== PTGS2 – Cyclooxygenase 2 in Canis lupus ==

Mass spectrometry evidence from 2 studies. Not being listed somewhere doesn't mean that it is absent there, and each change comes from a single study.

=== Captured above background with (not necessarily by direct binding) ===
- anti-GFP pull-downs from MDCK-C7 cells expressing tagged human claudins or GFP; claudin 1 pull-down vs GFP alone: 2.3× (n=4)
- anti-GFP pull-downs from MDCK-C7 cells expressing tagged human claudins or GFP; claudin 14 pull-down vs GFP alone: 2.1× (n=4)
- anti-GFP pull-downs from MDCK-C7 cells expressing tagged human claudins or GFP; claudin 2 pull-down vs GFP alone: 2.7× (n=4)
- streptavidin pull-downs of APEX2 proximity-labelled proteins from MDCK-II cells; Pals1-APEX2-EGFP with H2O2 (0 min) vs no-peroxide control: 9.6× (n=3)